TG 16:0_40:5

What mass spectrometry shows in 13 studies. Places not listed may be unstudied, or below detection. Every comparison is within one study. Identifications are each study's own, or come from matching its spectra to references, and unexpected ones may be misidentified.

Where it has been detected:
blood plasma (Homo sapiens)	3 studies
liver (Mus musculus)	2 studies
blood serum (Homo sapiens)	1 study
umbilical cord blood plasma (Homo sapiens)	1 study
MCF-7 cells (Homo sapiens)	1 study
T-47D cells (Homo sapiens)	1 study
A549 cells (Homo sapiens)	1 study
T3M4 cells (Homo sapiens)	1 study
bone marrow-derived macrophages (Mus musculus)	1 study
liver tumor (Mus musculus)	1 study
white adipose tissue (Myotis lucifugus)	1 study

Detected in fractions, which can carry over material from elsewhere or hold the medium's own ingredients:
SH-SY5Y cells, endolysosomes (Homo sapiens)	1 study

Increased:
bone marrow-derived macrophages from male C57BL/6J mice | acetylated LDL preload vs untreated | 15-fold (n=4)
bone marrow-derived macrophages from male C57BL/6J mice | TLR3 ligand (48 h) vs untreated | 30-fold (n=4)
bone marrow-derived macrophages from male C57BL/6J mice | TLR4 ligand (48 h) vs untreated | 40-fold (n=4)
bone marrow-derived macrophages from male C57BL/6J mice | TLR3 ligand (48 h) vs no ligand, both preloaded with acetylated LDL | 4-fold (n=4); this study has 2 more such comparisons
bone marrow-derived macrophages differentiated in culture from C57BL/6J mice | TLR3 ligand (24 h) vs untreated | 8-fold (n=4)
bone marrow-derived macrophages differentiated in culture from C57BL/6J mice | TLR4 ligand (24 h) vs untreated | 4.9-fold (n=4)
bone marrow-derived macrophages differentiated in culture from C57BL/6J mice | TLR3 ligand (48 h) vs untreated | 29-fold (n=4)
bone marrow-derived macrophages differentiated in culture from C57BL/6J mice | TLR4 ligand (48 h) vs untreated | 15-fold (n=4)
bone marrow-derived macrophages differentiated in culture from C57BL/6J mice | TLR7 ligand (48 h) vs untreated | 2.6-fold (n=4)
bone marrow-derived macrophages from C57BL/6J mice | TLR4 ligand (48 h) vs untreated, TRIF knockout | 2.6-fold (n=3)
bone marrow-derived macrophages from C57BL/6J mice | TLR3 ligand (48 h) vs untreated | 49-fold (n=4)
bone marrow-derived macrophages from C57BL/6J mice | TLR4 ligand (48 h) vs untreated | 18-fold (n=4)
bone marrow-derived macrophages from C57BL/6J mice | TLR7 ligand (48 h) vs untreated | 8.2-fold (n=4)
bone marrow-derived macrophages from C57BL/6J mice | TLR9 ligand (48 h) vs untreated | 2.6-fold (n=4)
bone marrow-derived macrophages from C57BL/6J mice | TLR4 ligand (48 h) vs untreated, in MyD88 knockout | 4.1-fold (n=4)
bone marrow-derived macrophages from C57BL/6J mice, wild-type | interferon-beta vs untreated | 1.6-fold (n=4)
bone marrow-derived macrophages from C57BL/6J mice, wild-type | interferon-gamma vs untreated | 2.3-fold (n=4)
bone marrow-derived macrophages from C57BL/6J mice, wild-type | TLR3 ligand vs untreated | 20-fold (n=4)
bone marrow-derived macrophages from C57BL/6J mice, wild-type | TLR4 ligand vs untreated | 6.8-fold (n=4); this study has 3 more such comparisons
liver of adult male C57BL/6N mice | high fat diet vs control diet, both PBS injected | 14-fold (n=4)
human MCF-7 breast cancer cells | giredestrant (7 days) vs DMSO | 2.7-fold (n=4)
human MCF-7 breast cancer cells | giredestrant (1 nM, 7 days) vs DMSO | 2.6-fold (n=4)
human MCF-7 breast cancer cells | palbociclib (200 nM, 7 days) vs DMSO | 2.4-fold (n=4)
human MCF-7 breast cancer cells | giredestrant plus palbociclib (7 days) vs DMSO | 7.7-fold (n=4)
human T-47D breast cancer cells | giredestrant plus palbociclib (7 days) vs DMSO | 1.6-fold (n=4)

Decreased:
bone marrow-derived macrophages from male C57BL/6J mice | TLR9 ligand (48 h) vs untreated | 1.7-fold (n=4)